== Rattus norvegicus Cmpk1 (UMP-CMP kinase) ==

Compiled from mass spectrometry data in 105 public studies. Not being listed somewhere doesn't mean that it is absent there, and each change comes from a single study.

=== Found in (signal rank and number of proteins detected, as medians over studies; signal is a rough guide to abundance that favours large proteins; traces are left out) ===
  cerebellar white matter | no. 170 of 4900 (1 study)
  cerebellum molecular layer | no. 320 of 5100 (1 study)
  prostate | no. 290 of 3900 (1 study)
  kidney | no. 300 of 4000 (6 studies, 240 to 550)
  thymus | no. 340 of 3800 (1 study)
  kidney tubules | no. 450 of 5900 (1 study)
  spleen | no. 300 of 2600 (1 study)
  INS-1E cells | no. 470 of 6300 (2 studies, 430 to 520)
  neurointermediate lobe of pituitary | no. 520 of 7400 (2 studies, 480 to 560)
  RCS cells | no. 350 of 3400 (1 study)
  trigeminal ganglion | no. 430 of 4800 (1 study)
  submandibular gland | no. 430 of 4700 (1 study)
  colon | no. 270 of 1800 (1 study)
  INS-1 cells | no. 460 of 5000 (1 study)
  INS-1 832/13 cells | no. 410 of 3200 (1 study)
  brain | no. 410 of 3200 (9 studies, middle half 360 to 460)
  oligodendrocyte precursor cells | no. 430 of 3400 (1 study)
  cerebral cortex | no. 470 of 3900 (1 study)
  visual cortex | no. 330 of 1900 (1 study)
  liver | no. 420 of 3000 (14 studies, middle half 310 to 480)
  spinal cord | no. 590 of 5500 (4 studies, 460 to 1100)
  NR8383 cells | no. 480 of 3700 (2 studies, 380 to 580)
  glomerulus | no. 680 of 6200 (1 study)
  cultured neuronal cells | no. 680 of 6300 (1 study)
  bone marrow mesenchymal stromal cells | no. 760 of 7300 (1 study)
  cortical neurons | no. 540 of 3300 (2 studies, 460 to 610)
  urine | no. 430 of 1900 (1 study)
  nucleus accumbens | no. 790 of 5900 (2 studies, 510 to 1100)
  lung | no. 740 of 5100 (3 studies, 460 to 1400)
  primary hepatocytes | no. 550 of 2200 (1 study)
  medial amygdala | no. 800 of 4500 (1 study)
  cardiac fibroblasts | no. 640 of 2800 (1 study)
  neocortex | no. 700 of 3300 (1 study)
  muscle | no. 480 of 1400 (1 study)
  lateral septum | no. 780 of 3800 (1 study)
  cardiomyocytes | no. 770 of 3500 (4 studies, 730 to 1000)
  hippocampus | no. 850 of 4200 (10 studies, middle half 680 to 960)
  frontal cortex | no. 1000 of 5800 (2 studies, 510 to 1500)
  bronchoalveolar lavage fluid | no. 440 of 1100 (1 study)
  spinal dorsal horn | no. 570 of 1700 (1 study)
  medial prefrontal cortex | no. 940 of 4500 (1 study)
  ependymal cells | no. 470 of 1100 (1 study)
  heart | no. 780 of 3100 (12 studies, middle half 670 to 1000)
  C6 cells | no. 460 of 1100 (2 studies, 270 to 650)
  heart primordium | no. 1200 of 7200 (1 study)
  ovary | no. 700 of 2400 (1 study)
  skeletal muscle | no. 730 of 2600 (2 studies, 540 to 920)
  cochlea | no. 660 of 2000 (1 study)
  astrocytes | no. 920 of 3700 (1 study)
  heart ventricle | no. 710 of 2100 (1 study)
  right ventricle | no. 1100 of 5300 (1 study)
  primitive heart tube | no. 1300 of 7100 (1 study)
  testis | no. 880 of 3000 (4 studies, 750 to 1600)
  left atrium | no. 1200 of 5600 (1 study)
  left ventricle | no. 1200 of 5400 (1 study)
  right atrium | no. 1200 of 5700 (1 study)
  NR8383 macrophages | no. 610 of 1300 (1 study)
  heart left ventricle | no. 980 of 3300 (4 studies, 670 to 1800)
  PC12 cells | no. 1100 of 3600 (3 studies, 430 to 1600)
  plantaris muscle | no. 630 of 1100 (1 study)
  atrial cardiomyocytes | no. 1300 of 4400 (1 study)
  cardiomyocyte-neuron co-culture | no. 1200 of 2500 (1 study)
  Sertoli cells | no. 1600 of 4400 (1 study)
  spermatocytes | no. 1700 of 4300 (1 study)
  spermatids | no. 1900 of 4200 (1 study)
  R28 cells | no. 2600 of 4200 (1 study)

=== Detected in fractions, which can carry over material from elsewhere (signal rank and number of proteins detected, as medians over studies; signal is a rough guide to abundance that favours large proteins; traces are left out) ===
  INS-1E cells, cytoplasm | no. 120 of 6800 (1 study)
  NR8383 cells, culture medium | no. 200 of 780 (1 study)
  hippocampus, synaptoneurosomes | no. 570 of 3800 (1 study)
  cultured neuronal cells, culture medium | no. 760 of 2900 (1 study)
  L6 myoblasts, membranes | no. 1100 of 6200 (1 study)
  cultured neurons, membranes | no. 700 of 2300 (1 study)
  liver, microsomes | no. 1400 of 5400 (1 study)

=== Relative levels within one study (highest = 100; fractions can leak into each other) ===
  liver 100, kidney 89, spleen 58, brain 57, down to testis 15
  kidney 100, lung 52, skeletal muscle 40, testis 20
  kidney 100, liver 95, brain 75, testis 25
  fractions of INS-1E cells: cytoplasm 100, whole 22, membranes 1, nucleus 1

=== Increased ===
  ZSF1 obese HFpEF vs WKY control — liver of rats — 1.9-fold (n=5)

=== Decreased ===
  bile acid diet (1% w/w, 10 days) vs control diet — colonic epithelial cells isolated from male Wistar Munich rats — 1.4-fold (n=5)

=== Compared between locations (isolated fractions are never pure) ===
  C6 glioma cells vs astrocytes — Rattus norvegicus — 1.6-fold higher (n=11)
  cytoplasm vs total lysate — Rattus norvegicus INS-1E cells — 3-fold higher (n=3)
  membrane fraction vs total lysate — Rattus norvegicus INS-1E cells — 30-fold lower (n=3)
  nucleus vs total lysate — Rattus norvegicus INS-1E cells — 36-fold lower (n=3)
  kidney vs lung — Rattus norvegicus — 2.7-fold higher (n=8, technical repeats)
  tubules vs glomeruli, after ex vivo perifusion — Rattus norvegicus — 2.3-fold higher (n=3)
  lung vs kidney — Rattus norvegicus — 2.1-fold lower (n=4)
  skeletal muscle vs liver, both fresh frozen — Rattus norvegicus — 3.1-fold lower (n=4)
  leg muscle vs kidney — Rattus norvegicus — 2.3-fold lower (n=4)
  testis vs liver, both fresh frozen — Rattus norvegicus — 4.8-fold lower (n=4)
  testis vs kidney — Rattus norvegicus — 4.8-fold lower (n=4)
  testis vs liver — Rattus norvegicus — 3-fold lower (n=3)